## Lipid profile of human thyroid cancer cell lines

Thyroid cancer cell lines from a broad encyclopedia of cancer cell lines were grown without any treatment. Lipids were extracted in isopropanol and analysed with a targeted reversed-phase LC-MS panel in positive mode covering phosphatidylcholines, sphingomyelins, lysophospholipids, diacylglycerols, triacylglycerols and cholesteryl esters.

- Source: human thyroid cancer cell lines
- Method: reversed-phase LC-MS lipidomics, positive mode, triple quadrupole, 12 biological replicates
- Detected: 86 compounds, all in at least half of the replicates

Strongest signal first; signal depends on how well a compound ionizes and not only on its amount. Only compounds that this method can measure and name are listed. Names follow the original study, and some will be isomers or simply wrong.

rank	name	detected_in
1	PC 34:1	12/12
2	PC 32:1	12/12
3	PC 36:2	12/12
4	PC 34:2	12/12
5	PC 36:1	12/12
6	SM 34:1;O2	12/12
7	SM 40:1;O2	12/12
8	PC 32:0	12/12
9	PC 36:3	12/12
10	SM with a 24:1 acyl chain	12/12
11	SM with a 22:1 acyl chain	12/12
12	PC 36:4	12/12
13	PC 38:5	12/12
14	SM 34:2;O2	12/12
15	PC 38:4	12/12
16	PC 38:6	12/12
17	TG 52:2	12/12
18	PC 38:2	12/12
19	SM with a 24:0 acyl chain	11/12
20	PC 32:2	12/12
21	TG 52:1	12/12
22	CE 18:1	12/12
23	SM with a 14:0 acyl chain	12/12
24	TG 50:1	12/12
25	TG 54:2	12/12
26	CE 20:4	12/12
27	LPC 16:0	12/12
28	LPC 18:0	12/12
29	TG 52:3	12/12
30	TG 54:3	12/12
31	LPC 20:3	12/12
32	TG 50:2	12/12
33	TG 54:4	12/12
34	LPC 20:4	12/12
35	PC 34:3	12/12
36	CE 22:6	12/12
37	CE 18:2	12/12
38	TG 54:6	12/12
39	LPC 18:1	12/12
40	TG 56:6	12/12
41	TG 56:7	12/12
42	TG 56:8	12/12
43	TG 54:5	12/12
44	TG 54:7	12/12
45	TG 56:5	12/12
46	TG 58:7	12/12
47	TG 48:1	12/12
48	TG 50:0	12/12
49	SM with a 18:0 acyl chain	12/12
50	TG 56:3	12/12
51	TG 56:4	12/12
52	PC 34:4	12/12
53	LPE 18:0	12/12
54	TG 54:1	11/12
55	CE 16:1	12/12
56	SM with a 18:1 acyl chain	12/12
57	PC 40:6	11/12
58	TG 58:6	12/12
59	TG 48:0	12/12
60	TG 52:4	10/12
61	DG 34:1	12/12
62	TG 58:8	12/12
63	CE 16:0	12/12
64	TG 50:3	12/12
65	DG 36:1	12/12
66	TG 48:2	12/12
67	CE 20:5	12/12
68	TG 46:0	11/12
69	TG 56:2	12/12
70	TG 52:5	9/12
71	CE 20:3	12/12
72	LPE 22:6	12/12
73	DG 34:2	12/12
74	TG 46:1	11/12
75	LPC 22:6	11/12
76	SM with a 18:2 acyl chain	10/12
77	CE 18:0	12/12
78	LPE 18:1	12/12
79	DG 36:2	11/12
80	CE 18:3	12/12
81	LPE 20:4	11/12
82	LPE 16:0	12/12
83	LPC 16:1	11/12
84	TG 48:3	10/12
85	LPC 18:2	11/12
86	CE 14:0	12/12

Signals reflect class-specific ionization, so they are not direct measures of amount.